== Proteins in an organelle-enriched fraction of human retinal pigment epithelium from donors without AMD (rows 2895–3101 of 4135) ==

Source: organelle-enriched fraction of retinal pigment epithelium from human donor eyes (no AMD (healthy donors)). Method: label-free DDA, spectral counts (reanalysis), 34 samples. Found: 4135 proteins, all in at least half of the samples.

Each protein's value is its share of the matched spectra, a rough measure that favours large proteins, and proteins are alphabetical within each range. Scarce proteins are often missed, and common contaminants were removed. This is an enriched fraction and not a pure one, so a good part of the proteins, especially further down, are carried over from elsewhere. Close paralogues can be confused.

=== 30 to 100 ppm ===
L-aminoadipate-semialdehyde dehydrogenase-phosphopantetheinyl transferase (AASDHPPT): annotated in: cytoplasm and cytosol; Adenylosuccinate lyase (ADSL); A-kinase anchor protein 6 (AKAP6): annotated in: sarcoplasmic reticulum and nucleus; Aldo-keto reductase family 7 member A3 (AKR7A3): annotated in: cytoplasm; UDP-N-acetylglucosamine transferase subunit ALG13 (ALG13): annotated in: endoplasmic reticulum; AP-1 complex subunit sigma-2 (AP1S2): annotated in: Golgi and cytoplasmic vesicle membrane; AP-3 complex subunit sigma-1 (AP3S1): annotated in: Golgi and cytoplasmic vesicle membrane; Apolipoprotein C-I (APOC1): annotated in: secreted; ADP-ribosylation factor 5 (ARF5): annotated in: Golgi and cytoplasm; Rho guanine nucleotide exchange factor 1 (ARHGEF1): annotated in: cytoplasm and membrane; Rho guanine nucleotide exchange factor 10 (ARHGEF10); Rho guanine nucleotide exchange factor 11 (ARHGEF11): annotated in: cytoplasm and membrane; Activating signal cointegrator 1 complex subunit 3 (ASCC3): annotated in: nucleus and cytoplasm; Plasma membrane calcium-transporting ATPase 3 (ATP2B3): annotated in: cell membrane and presynaptic cell membrane; Barrier-to-autointegration factor (BANF1): annotated in: nucleus and chromosome; BBSome complex member BBS1 (BBS1): annotated in: cell projection and cilium membrane.
BCAS3 microtubule associated cell migration factor (BCAS3): annotated in: nucleus and cytoplasm; 3'(2'),5'-bisphosphate nucleotidase 1 (BPNT1); eIF5-mimic protein 1 (BZW2): annotated in: cytoplasm; Glycoprotein-N-acetylgalactosamine 3-beta-galactosyltransferase 1 (C1GALT1): annotated in: membrane; Complement component C8 alpha chain (C8A): annotated in: secreted and target cell membrane; Calmodulin-like protein 4 (CALML4): annotated in: cell projection and microvillus; Calpain-5 (CAPN5); Cyclin-Y (CCNY): annotated in: cell membrane and nucleus; Cadherin-related family member 1 (CDHR1): annotated in: cell membrane; Cyclin-dependent kinase inhibitor 1B (CDKN1B): annotated in: nucleus and cytoplasm; Clusterin-like protein 1 (CLUL1): annotated in: secreted; UMP-CMP kinase 2, mitochondrial (CMPK2): annotated in: mitochondrion; CKLF-like MARVEL transmembrane domain-containing protein 4 (CMTM4): annotated in: membrane; Cytochrome c oxidase assembly factor 4 homolog, mitochondrial (COA4): annotated in: mitochondrion; Collagen alpha-1(XVIII) chain (COL18A1): annotated in: secreted and extracellular space; Collagen alpha-1(VIII) chain (COL8A1): annotated in: secreted and extracellular space.
COMM domain-containing protein 4 (COMMD4): annotated in: cytoplasm and nucleus; COMM domain-containing protein 8 (COMMD8): annotated in: cytoplasm and nucleus; COP9 signalosome complex subunit 5 (COPS5): annotated in: cytoplasm and cytosol; Atypical kinase COQ8B, mitochondrial (COQ8B): annotated in: mitochondrion and cytoplasm; Cytochrome c oxidase subunit 7A1, mitochondrial (COX7A1): annotated in: mitochondrion; Copine-8 (CPNE8); Casein kinase I isoform epsilon (CSNK1E): annotated in: cytoplasm and nucleus; Casein kinase II subunit alpha' (CSNK2A2): annotated in: nucleus and cytoplasm; Pro-cathepsin H (CTSH): annotated in: lysosome; Cullin-4A (CUL4A); Plasma membrane ascorbate-dependent reductase CYBRD1 (CYBRD1): annotated in: cell membrane and apical cell membrane; D-dopachrome decarboxylase (DDT): annotated in: cytoplasm; DENN domain-containing protein 11 (DENND11); Deoxyribose-phosphate aldolase (DERA): annotated in: cytoplasm and cytoplasmic granule; Diacylglycerol O-acyltransferase 1 (DGAT1): annotated in: endoplasmic reticulum; Disco-interacting protein 2 homolog C (DIP2C).
Disks large homolog 3 (DLG3); Dimethylglycine dehydrogenase, mitochondrial (DMGDH): annotated in: mitochondrion; DmX-like protein 2 (DMXL2): annotated in: cytoplasmic vesicle and secretory vesicle; Mitochondrial import inner membrane translocase subunit TIM14 (DNAJC19): annotated in: mitochondrion; 5-hydroxymethyl-dUMP N-hydrolase (DNPH1): annotated in: cytoplasm and nucleus; Cytoplasmic dynein 1 light intermediate chain 2 (DYNC1LI2): annotated in: cytoplasm and cytoskeleton; Dynein light chain 1, cytoplasmic (DYNLL1): annotated in: cytoplasm and cytoskeleton; EH domain-containing protein 3 (EHD3): annotated in: recycling endosome membrane and cell membrane; Translation initiation factor eIF2B subunit beta (EIF2B2): annotated in: cytoplasm and cytosol; Eukaryotic translation initiation factor 3 subunit G (EIF3G): annotated in: cytoplasm and nucleus; Elongin-C (ELOC): annotated in: nucleus; Ectonucleoside triphosphate diphosphohydrolase 3 (ENTPD3): annotated in: cell membrane; Ephrin type-B receptor 3 (EPHB3): annotated in: cell membrane and cell projection; Exocyst complex component 3 (EXOC3): annotated in: cytoplasm and perinuclear region; Actin-associated protein FAM107A (FAM107A): annotated in: nucleus and cytoplasm; Protein FAM234B (FAM234B): annotated in: membrane and Golgi.
Protein FAM241B (FAM241B): annotated in: membrane; F-box/LRR-repeat protein 2 (FBXL2): annotated in: membrane; F-box only protein 2 (FBXO2): annotated in: cytoplasm and microsome membrane; Fibrinogen gamma chain (FGG): annotated in: secreted; Polyphosphoinositide phosphatase (FIG4): annotated in: endosome membrane; FAD-dependent oxidoreductase domain-containing protein 2 (FOXRED2): annotated in: endoplasmic reticulum; Fascin (FSCN1): annotated in: cytoplasm and cytosol; GDP-fucose protein O-fucosyltransferase 4 (FUT11): annotated in: endoplasmic reticulum; Frizzled-1 (FZD1): annotated in: cell membrane; Gamma-aminobutyric acid receptor-associated protein-like 2 (GABARAPL2): annotated in: cytoplasmic vesicle and autophagosome; N-acetylgalactosamine-6-sulfatase (GALNS): annotated in: lysosome; Glutamine amidotransferase-like class 1 domain-containing protein 1 (GATD1): annotated in: secreted and early endosome; Glutathione hydrolase 7 (GGT7): annotated in: membrane; Glycosyltransferase 8 domain-containing protein 1 (GLT8D1): annotated in: membrane; Glycolipid transfer protein (GLTP): annotated in: cytoplasm; Guanine nucleotide-binding protein G(I)/G(S)/G(O) subunit gamma-5 (GNG5): annotated in: cell membrane.
Integral membrane protein GPR137B (GPR137B): annotated in: lysosome; Histone H2A type 2-B (H2AC21): annotated in: nucleus and chromosome; Very-long-chain (3R)-3-hydroxyacyl-CoA dehydratase 2 (HACD2): annotated in: endoplasmic reticulum; E3 ubiquitin-protein ligase HERC2 (HERC2): annotated in: cytoplasm and cytoskeleton; Protein HID1 (HID1): annotated in: cytoplasm and Golgi; Histamine N-methyltransferase (HNMT): annotated in: cytoplasm; Hyccin 2 (HYCC2): annotated in: cytoplasm and cytosol; Immediate early response 3-interacting protein 1 (IER3IP1): annotated in: endoplasmic reticulum; Intraflagellar transport protein 122 homolog (IFT122): annotated in: cell projection and cilium; Insulin-like growth factor-binding protein complex acid labile subunit (IGFALS): annotated in: secreted and extracellular space; Interleukin-6 receptor subunit beta (IL6ST): annotated in: cell membrane and secreted; Isochorismatase domain-containing protein 1 (ISOC1); Protein hinderin (KIAA1328); Kinesin light chain 4 (KLC4): annotated in: cytoplasm and cytoskeleton; Kelch-like protein 22 (KLHL22): annotated in: cytoplasm and cytosol; LanC-like protein 2 (LANCL2): annotated in: nucleus and cytoplasm.
Lysosomal acid lipase/cholesteryl ester hydrolase (LIPA): annotated in: lysosome; Phosphatidate phosphatase LPIN2 (LPIN2): annotated in: nucleus and cytoplasm; Lipopolysaccharide-responsive and beige-like anchor protein (LRBA): annotated in: cell membrane and endoplasmic reticulum; Latent-transforming growth factor beta-binding protein 3 (LTBP3): annotated in: secreted and extracellular space; Dual specificity mitogen-activated protein kinase kinase 4 (MAP2K4): annotated in: cytoplasm and nucleus; Mitogen-activated protein kinase kinase kinase 5 (MAP3K5): annotated in: cytoplasm and endoplasmic reticulum; Enoyl-[acyl-carrier-protein] reductase, mitochondrial (MECR): annotated in: mitochondrion and cytoplasm; Mesoderm-specific transcript homolog protein (MEST): annotated in: endoplasmic reticulum; eEF1A lysine and N-terminal methyltransferase (METTL13): annotated in: cytoplasm and nucleus; Major facilitator superfamily domain-containing protein 8 (MFSD8): annotated in: endosome membrane and lysosome; Small ribosomal subunit protein uS15m (MRPS15): annotated in: mitochondrion; Small ribosomal subunit protein uS2m (MRPS2): annotated in: mitochondrion; Small ribosomal subunit protein mS33 (MRPS33): annotated in: mitochondrion; Ribosome-recycling factor, mitochondrial (MRRF): annotated in: mitochondrion; NADH-ubiquinone oxidoreductase chain 2 (MT-ND2): annotated in: mitochondrion; Microtubule cross-linking factor 1 (MTCL1): annotated in: lateral cell membrane and apical cell membrane.
Protein MTSS 2 (MTSS2): annotated in: cytoplasm and cell projection; N-acetylaspartate synthetase (NAT8L): annotated in: cytoplasm and microsome membrane; NADH dehydrogenase [ubiquinone] 1 beta subcomplex subunit 2, mitochondrial (NDUFB2): annotated in: mitochondrion; Protein kinase C-binding protein NELL2 (NELL2): annotated in: secreted; H/ACA ribonucleoprotein complex subunit 2 (NHP2): annotated in: nucleus and nucleolus; NHS-like protein 3 (NHSL3); Glycylpeptide N-tetradecanoyltransferase 2 (NMT2): annotated in: cytoplasm and membrane; Cytosolic Fe-S cluster assembly factor NUBP1 (NUBP1): annotated in: cytoplasm and nucleus; Nuclear mitotic apparatus protein 1 (NUMA1): annotated in: nucleus and nucleoplasm; Inositol polyphosphate 5-phosphatase OCRL (OCRL): annotated in: cytoplasmic vesicle and phagosome membrane; Short-wave-sensitive opsin 1 (OPN1SW): annotated in: cell membrane and photoreceptor inner segment; Calcium release-activated calcium channel protein 1 (ORAI1): annotated in: cell membrane and basolateral cell membrane; Alpha-1-acid glycoprotein 1 (ORM1): annotated in: secreted; Endoplasmic reticulum protein SC65 (P3H4): annotated in: endoplasmic reticulum; Platelet-activating factor acetylhydrolase IB subunit alpha1 (PAFAH1B3): annotated in: cytoplasm; Serine/threonine-protein kinase PAK 2 (PAK2): annotated in: cytoplasm and nucleus.
PRKC apoptosis WT1 regulator protein (PAWR): annotated in: cytoplasm and nucleus; Xaa-Pro dipeptidase (PEPD); Profilin-2 (PFN2): annotated in: cytoplasm and cytoskeleton; Phosphopentomutase (PGM2): annotated in: cytoplasm and cytosol; 14 kDa phosphohistidine phosphatase (PHPT1): annotated in: cytoplasm; Phosphatidylinositol 4-kinase type 2-beta (PI4K2B): annotated in: cytoplasm and cytosol; Phospholipid transfer protein (PLTP): annotated in: secreted and nucleus; DNA-directed RNA polymerase II subunit RPB2 (POLR2B): annotated in: nucleus; Neurabin-1 (PPP1R9A): annotated in: cytoplasm and cytoskeleton; Serine/threonine-protein phosphatase 2B catalytic subunit beta isoform (PPP3CB): annotated in: cytoplasm; Mitochondrial ribonuclease P catalytic subunit (PRORP): annotated in: mitochondrion; Receptor-type tyrosine-protein phosphatase eta (PTPRJ): annotated in: cell membrane and cell projection; Uncharacterized protein FLJ45252 (Q6ZSR9); Rab11 family-interacting protein 2 (RAB11FIP2): annotated in: cell projection and phagocytic cup; Ras-related protein Rab-33B (RAB33B): annotated in: Golgi and preautophagosomal structure membrane; Rab GTPase-activating protein 1 (RABGAP1): annotated in: cytoplasm and cytosol.
Receptor expression-enhancing protein 1 (REEP1): annotated in: membrane and mitochondrion; Receptor expression-enhancing protein 3 (REEP3): annotated in: endoplasmic reticulum; E3 ubiquitin-protein ligase RNF213 (RNF213): annotated in: cytoplasm and cytosol; Aminopeptidase B (RNPEP): annotated in: secreted; RNA-binding protein with serine-rich domain 1 (RNPS1): annotated in: nucleus and cytoplasm; Protein rogdi homolog (ROGDI): annotated in: nucleus and presynapse; Rhotekin (RTKN); Deoxynucleoside triphosphate triphosphohydrolase SAMHD1 (SAMHD1): annotated in: nucleus and chromosome; Sarcosine dehydrogenase, mitochondrial (SARDH): annotated in: mitochondrion; Short coiled-coil protein (SCOC): annotated in: Golgi and cytoplasm; Vesicle-trafficking protein SEC22a (SEC22A): annotated in: endoplasmic reticulum; SEC23-interacting protein (SEC23IP): annotated in: cytoplasmic vesicle and copii-coated vesicle membrane; Semaphorin-3B (SEMA3B): annotated in: secreted and endoplasmic reticulum; Splicing factor 3A subunit 1 (SF3A1): annotated in: nucleus; MFS-type transporter SLC18B1 (SLC18B1): annotated in: cytoplasmic vesicle and secretory vesicle membrane; Anion exchange transporter (SLC26A7): annotated in: basolateral cell membrane and recycling endosome membrane.
High affinity copper uptake protein 1 (SLC31A1): annotated in: cell membrane and early endosome membrane; Lysosomal proton-coupled steroid conjugate and bile acid symporter SLC46A3 (SLC46A3): annotated in: lysosome; Small integral membrane protein 20 (SMIM20): annotated in: mitochondrion and secreted; Sorting nexin-14 (SNX14): annotated in: lysosome and late endosome membrane; Serine/arginine repetitive matrix protein 1 (SRRM1): annotated in: nucleus; Serine/arginine-rich splicing factor 3 (SRSF3): annotated in: nucleus and cytoplasm; Lupus La protein (SSB): annotated in: nucleus; Stomatin (STOM): annotated in: cell membrane and cytoplasm; Synaptogyrin-1 (SYNGR1): annotated in: cytoplasmic vesicle and secretory vesicle; Synaptotagmin-17 (SYT17): annotated in: membrane; Translational activator of cytochrome c oxidase 1 (TACO1): annotated in: mitochondrion; TBC1 domain family member 15 (TBC1D15): annotated in: cytoplasm; TBC1 domain family member 17 (TBC1D17): annotated in: cytoplasmic vesicle and autophagosome; Teneurin-3 (TENM3): annotated in: cell membrane and cell projection; Transforming growth factor-beta receptor-associated protein 1 (TGFBRAP1): annotated in: cytoplasm and early endosome; Thyroid hormone receptor-associated protein 3 (THRAP3): annotated in: nucleus and nucleoplasm.
Thymocyte nuclear protein 1 (THYN1): annotated in: nucleus; Mitochondrial import inner membrane translocase subunit Tim17-B (TIMM17B): annotated in: mitochondrion; Talin-2 (TLN2): annotated in: cytoplasm and cell junction; Transmembrane protein 222 (TMEM222): annotated in: membrane and cell projection; Transmembrane protein 231 (TMEM231): annotated in: cell projection and cilium membrane; Transmembrane protein 268 (TMEM268): annotated in: cell membrane; Mechanosensitive cation channel TMEM63A (TMEM63A): annotated in: lysosome and early endosome membrane; Transmembrane protein 65 (TMEM65): annotated in: cell membrane and mitochondrion; Tumor protein D53 (TPD52L1); Tripeptidyl-peptidase 2 (TPP2): annotated in: cytoplasm and nucleus; Trafficking protein particle complex subunit 2-like protein (TRAPPC2L): annotated in: cytoplasm and perinuclear region; E3 ubiquitin-protein ligase TRIP12 (TRIP12): annotated in: nucleus and nucleoplasm; Multifunctional methyltransferase subunit TRM112-like protein (TRMT112): annotated in: nucleus and nucleoplasm; Hamartin (TSC1): annotated in: lysosome and cytoplasm; Tetraspanin-6 (TSPAN6): annotated in: membrane; Gamma-tubulin complex component 2 (TUBGCP2): annotated in: cytoplasm and cytoskeleton.
Golgi apparatus membrane protein TVP23 homolog B (TVP23B): annotated in: membrane; Thioredoxin domain-containing protein 16 (TXNDC16): annotated in: secreted and endoplasmic reticulum; UBX domain-containing protein 1 (UBXN1): annotated in: cytoplasm; UTP--glucose-1-phosphate uridylyltransferase (UGP2): annotated in: cytoplasm; Vesicle transport protein USE1 (USE1): annotated in: endoplasmic reticulum; Vacuolar ATPase assembly integral membrane protein VMA21 (VMA21): annotated in: endoplasmic reticulum and cytoplasmic vesicle; Vacuolar protein sorting-associated protein 37B (VPS37B): annotated in: late endosome membrane; Vesicle transport through interaction with t-SNAREs homolog 1A (VTI1A): annotated in: cytoplasmic vesicle and Golgi; WD repeat-containing protein 82 (WDR82): annotated in: nucleus and chromosome; WD repeat-containing protein WRAP73 (WRAP73): annotated in: cytoplasm and cytoskeleton; Xaa-Pro aminopeptidase 1 (XPNPEP1): annotated in: cytoplasm and cytosol; Protein YIPF6 (YIPF6): annotated in: Golgi; 3'-5' RNA helicase YTHDC2 (YTHDC2): annotated in: cytoplasm and perinuclear region; Zinc finger FYVE domain-containing protein 1 (ZFYVE1): annotated in: Golgi and endoplasmic reticulum; Zinc finger FYVE domain-containing protein 16 (ZFYVE16): annotated in: cytoplasm and early endosome membrane.